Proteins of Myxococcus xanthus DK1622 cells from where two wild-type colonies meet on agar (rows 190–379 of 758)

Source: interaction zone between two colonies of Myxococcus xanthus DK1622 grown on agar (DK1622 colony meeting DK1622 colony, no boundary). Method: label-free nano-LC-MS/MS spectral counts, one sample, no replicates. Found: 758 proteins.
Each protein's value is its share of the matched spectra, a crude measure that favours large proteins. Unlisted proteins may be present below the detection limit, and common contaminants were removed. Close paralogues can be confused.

BHS09_13115 (YtxH domain-containing protein): 0.12%; BHS09_21970 (Two-component system response regulator): 0.12%; nuoD (NADH-quinone oxidoreductase subunit D): 0.12%; frr (Ribosome-recycling factor): 0.12%; zwf (Glucose-6-phosphate 1-dehydrogenase): 0.12%; HNV28_11350 (Tetratricopeptide repeat protein): 0.12%; hslU (ATP-dependent protease ATPase subunit HslU): 0.12%; P23072 (Retron Mx162 reverse transcriptase): 0.12%; A0A7Y4IQB6 (TonB-dependent receptor): 0.12%; HNV28_37350 (Methyl-accepting chemotaxis protein): 0.12%; HNV28_11035 (Metallophosphatase): 0.12%; HNV28_11565 (Xaa-Pro aminopeptidase): 0.12%; HNV28_11810 (DUF2911 domain-containing protein): 0.12%; HNV28_20060 (Amidohydrolase family protein): 0.12%; BHS09_02760 (Peptidase M20): 0.12%; BHS09_01055 (Alginate export domain-containing protein): 0.12%; BHS09_28615 (Phosphomannomutase): 0.12%; HNV28_06655 (Beta sliding clamp): 0.12%.
BHS09_04700 (Glutamine synthetase): 0.12%; HNV28_29615 (Phosphomannomutase/phosphoglucomutase): 0.12%; HNV28_09365 (Electron transfer flavoprotein subunit alpha): 0.12%; rnk (Nucleoside diphosphate kinase regulator): 0.12%; HNV28_16165 (Uncharacterized protein): 0.12%; BHS09_30195 (Dihydrolipoyllysine-residue succinyltransferase component of 2-oxoglutarate dehydrogenase complex): 0.12%; sdhB (succinate dehydrogenase): 0.12%; BHS09_36745 (Lipoprotein): 0.11%; HNV28_31895 (Porin): 0.11%; HNV28_07690 (Iron-sulfur cluster assembly accessory protein): 0.11%; BHS09_20770 (Dihydrolipoyl dehydrogenase): 0.11%; HNV28_00150 (Metallo-mystery pair system four-Cys motif protein): 0.11%; BHS09_35605 (Glutathione peroxidase): 0.11%; rph (Ribonuclease PH): 0.11%; HNV28_02620 (Lipoprotein): 0.11%; HNV28_05390 (Insulinase family protein): 0.11%; HNV28_16760 (Iron ABC transporter substrate-binding protein): 0.11%; HNV28_13930 (Peptidyl-prolyl cis-trans isomerase): 0.11%.
sucD (Succinate--CoA ligase): 0.11%; aglR (Adventurous gliding motility protein R): 0.11%; agmD (Tryptophan--tRNA ligase): 0.11%; pilB (Type IV pilin): 0.11%; A0A4Y6CJ19 (Probable ATP-binding protein YbiT): 0.11%; BHS09_30265 (DNA mismatch repair protein MutT): 0.11%; fumC (Fumarate hydratase class II): 0.11%; gltG (Adventurous gliding motility protein GltG): 0.11%; HNV28_33630 (Outer membrane protein beta-barrel domain-containing protein): 0.11%; HNV28_35575 (Prolyl oligopeptidase family serine peptidase): 0.11%; HNV28_06120 (DUF4139 domain-containing protein): 0.11%; HNV28_31510 (Glutathione S-transferase family protein): 0.11%; tsf (Elongation factor Ts): 0.11%; Q8KRC3 (Alcohol dehydrogenase): 0.11%; HNV28_14130 (NADH:flavin oxidoreductase): 0.11%; BHS09_15020 (Pilus assembly protein TadA): 0.11%; BHS09_23225 (Lysine 2,3-aminomutase): 0.11%; leuS (Leucine--tRNA ligase): 0.11%.
HNV28_01180 (Alpha-ketoacid dehydrogenase subunit beta): 0.11%; HNV28_00105 (M14 family metallopeptidase): 0.11%; astB (N-succinylarginine dihydrolase): 0.11%; HNV28_00905 (Cyclohexane-1-carbonyl-CoA dehydrogenase): 0.11%; nuoC (NADH-quinone oxidoreductase subunit C): 0.11%; HNV28_28735 (Uncharacterized protein): 0.11%; BHS09_32640 (Lipid hydroperoxide peroxidase): 0.11%; tolB (Tol-Pal system protein TolB): 0.11%; BHS09_33130 (AAA family ATPase): 0.11%; HNV28_01900 (Porin): 0.11%; HNV28_10750 (Propionate 3-nitronate monooxygenase): 0.095%; HNV28_35840 (Lipoprotein): 0.095%; carD (CarD protein): 0.095%; HNV28_06565 (Alpha/beta hydrolase): 0.095%; BHS09_14430 (Response regulatory domain-containing protein): 0.095%; HNV28_29350 (Uncharacterized protein): 0.095%; BHS09_13430 (Lipoprotein): 0.095%; BHS09_02010 (TIGR00266 family protein): 0.095%.
HNV28_12275 (SRPBCC family protein): 0.095%; BHS09_35330 (Chemotaxis protein MotB): 0.095%; BHS09_07045 (glutathione transferase): 0.095%; BHS09_36135 (SIMPL domain-containing protein): 0.095%; HNV28_35315 (DUF481 domain-containing protein): 0.095%; HNV28_35475 (TonB-dependent receptor): 0.095%; BHS09_01415 (PPO candidate 1): 0.095%; BHS09_10960 (Uridine phosphorylase): 0.095%; BHS09_24635 (Transcription factor zinc-finger domain-containing protein): 0.095%; argE (Acetylornithine deacetylase): 0.095%; HNV28_10945 (Uncharacterized protein): 0.095%; BHS09_32030 (Lipoprotein): 0.095%; HNV28_04175 (HAD-IG family 5'-nucleotidase): 0.095%; HNV28_26550 (Vitamin B12-dependent ribonucleotide reductase): 0.095%; HNV28_01810 (Uncharacterized protein): 0.095%; BHS09_03620 (histidine kinase): 0.095%; BHS09_14285 (SCP-2 sterol transfer family protein): 0.095%; BHS09_09155 (Gliding-motility protein MglA): 0.095%.
HNV28_21515 (Efflux RND transporter permease subunit): 0.095%; HNV28_20795 (Lipoprotein): 0.095%; HNV28_05395 (Insulinase family protein): 0.095%; thiC (Phosphomethylpyrimidine synthase): 0.095%; ggt (Glutathione hydrolase proenzyme): 0.095%; HNV28_24640 (Protein QmcA): 0.095%; HNV28_26850 (Propionyl-CoA carboxylase beta chain): 0.095%; HNV28_29770 (Glutamate dehydrogenase): 0.095%; yidC (Membrane protein insertase YidC): 0.095%; HNV28_09530 (GNAT family N-acetyltransferase): 0.095%; purA (Adenylosuccinate synthetase): 0.095%; nuoF (NADH-quinone oxidoreductase subunit F): 0.095%; acs (Acetyl-coenzyme A synthetase): 0.095%; HNV28_22720 (TonB-dependent receptor): 0.095%; BHS09_28880 (Secretin): 0.095%; glyA (Serine hydroxymethyltransferase): 0.095%; BHS09_11620 (TolB protein protein): 0.095%; carB (Carbamoyl phosphate synthase large chain): 0.095%.
HNV28_05105 (DNA-binding protein): 0.095%; glgC (Glucose-1-phosphate adenylyltransferase): 0.095%; BHS09_07770 (Aminotransferase V): 0.095%; BHS09_16880 (Adventurous gliding motility protein K): 0.095%; BHS09_19625 (Lipoprotein): 0.095%; BHS09_11930 (DNA topoisomerase (ATP-hydrolyzing)): 0.095%; BHS09_29615 (Acyl-CoA dehydrogenase): 0.095%; HNV28_15330 (OmpA family protein): 0.082%; HNV28_12435 (Lipoprotein): 0.082%; HNV28_11100 (HEAT repeat domain-containing protein): 0.082%; HNV28_37520 (Lipoprotein): 0.082%; gstA (Glutathione transferase GstA): 0.082%; HNV28_35550 (DUF4292 domain-containing protein): 0.082%; BHS09_33615 (GNAT family N-acetyltransferase): 0.082%; HNV28_31300 (Uncharacterized protein): 0.082%; HNV28_27295 (Universal stress protein): 0.082%; mrpC (Transcriptional regulator): 0.082%; dofB (DofB protein): 0.082%.
BHS09_31380 (Crp/Fnr family transcriptional regulator): 0.082%; BHS09_31555 (ATPase): 0.082%; trpB (Tryptophan synthase beta chain): 0.082%; BHS09_18245 (Lipoprotein): 0.082%; HNV28_20130 (Amidohydrolase family protein): 0.082%; HNV28_07315 (ABC transporter ATP-binding protein): 0.082%; BHS09_28470 (Response regulator): 0.082%; BHS09_30425 (DUF3341 domain-containing protein): 0.082%; grxC (Glutaredoxin): 0.082%; HNV28_08920 (NAD(P)-dependent oxidoreductase): 0.082%; clpP2 (ATP-dependent Clp protease proteolytic subunit 2): 0.082%; Q8KRC8 (HEAT repeat domain-containing protein): 0.082%; AsnC-like (Lrp/AsnC family transcriptional regulator): 0.082%; recA2 (Protein RecA 2): 0.082%; trxB (Thioredoxin reductase): 0.082%; BHS09_33210 (Two-component system response regulator): 0.082%; BHS09_23820 (Type VI secretion protein): 0.082%; pyrG (CTP synthase): 0.082%.
ctaD (Cytochrome c oxidase subunit 1): 0.082%; HNV28_35015 (DUF2914 domain-containing protein): 0.082%; HNV28_29320 (FHA domain-containing protein): 0.082%; glpK (Glycerol kinase): 0.082%; HNV28_02865 (D-lysine 5,6-aminomutase subunit alpha): 0.082%; bamA (Outer membrane protein assembly factor BamA): 0.082%; HNV28_09335 (Pentapeptide repeat-containing protein): 0.082%; dapA (4-hydroxy-tetrahydrodipicolinate synthase): 0.082%; BHS09_26995 (enoyl-CoA hydratase): 0.082%; BHS09_23150 (Lipoprotein): 0.082%; BHS09_09955 (Cell envelope biogenesis protein OmpA): 0.082%; BHS09_05775 (S-adenosyl-L-methionine--L-methionine S-methyltransferase): 0.082%; HNV28_20450 (Peptidase M13): 0.082%; HNV28_18465 (SWIM zinc finger family protein): 0.082%; HNV28_11355 (DEAD/DEAH box helicase): 0.082%; pepA (Probable cytosol aminopeptidase): 0.082%; HNV28_21880 (TolC family protein): 0.082%; HNV28_25445 (Metal-dependent carboxypeptidase): 0.082%.
atpG (ATP synthase gamma chain): 0.082%; accC (Acetyl-CoA carboxylase biotin carboxylase subunit): 0.082%; typA (Large ribosomal subunit assembly factor BipA): 0.082%; HNV28_17345 (Periplasmic chaperone PpiD): 0.082%; HNV28_31385 (Serine protein kinase PrkA): 0.082%; HNV28_32430 (Isopenicillin N synthase family oxygenase): 0.082%; HNV28_32660 (ABC transporter ATP-binding protein): 0.082%; HNV28_35755 (AAA family ATPase): 0.082%; HNV28_04235 (Zn-dependent oligopeptidase): 0.082%; HNV28_06730 (M20/M25/M40 family metallo-hydrolase): 0.082%; metK (S-adenosylmethionine synthase): 0.082%; BHS09_24825 (Chalcone isomerase domain-containing protein): 0.082%; HNV28_02885 (Alpha/beta hydrolase): 0.082%; HNV28_31865 (NAD(P)H-dependent oxidoreductase subunit E): 0.082%; ribH (6,7-dimethyl-8-ribityllumazine synthase): 0.082%; cpaB (Flp pilus assembly protein CpaB): 0.082%; pfk1 (ATP-dependent 6-phosphofructokinase): 0.082%; proS (Proline--tRNA ligase): 0.082%.
BHS09_29350 (DEAD/DEAH box helicase): 0.082%; hmgA (Homogentisate 1,2-dioxygenase): 0.082%; BHS09_29675 (Peptidase M48): 0.082%; BHS09_07275 (Cell envelope biogenesis protein LolA): 0.082%; BHS09_06145 (Aminopeptidase): 0.082%; atpH (ATP synthase subunit delta): 0.082%; BHS09_28505 (Uncharacterized AAA domain-containing protein ycf46): 0.082%; pyrF (Orotidine 5'-phosphate decarboxylase): 0.082%; BHS09_28585 (BMP family ABC transporter substrate-binding protein): 0.082%; HNV28_14815 (DUF2088 domain-containing protein): 0.082%.